== COPZ2 Coatomer subunit zeta in Sus scrofa ==

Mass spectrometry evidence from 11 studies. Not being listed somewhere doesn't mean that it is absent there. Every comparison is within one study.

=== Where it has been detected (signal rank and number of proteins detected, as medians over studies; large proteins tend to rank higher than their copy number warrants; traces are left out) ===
* articular cartilage: rank 320 of 520 (1 study)
* artery: rank 1200 of 2100 (1 study)
* longissimus dorsi muscle: rank 2000 of 5100 (1 study)
* airway leukocytes: rank 1500 of 2400 (1 study)
* skeletal muscle: rank 1800 of 3000 (1 study)
* left atrium: rank 2600 of 5200 (1 study)
* lung: rank 2900 of 6100 (1 study)
* liver: rank 2800 of 5600 (1 study)
* right atrium: rank 3200 of 5200 (1 study)
* lung: rank 3200 of 4600 (1 study)
* endometrium: rank 3400 of 5100 (1 study)
* pituitary gland: rank 4000 of 6400 (1 study)

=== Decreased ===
* 6 months vs 0 months old, large-body Lijiang pigs [longissimus dorsi muscle of large-body Lijiang pigs]: 1.9-fold (n=3)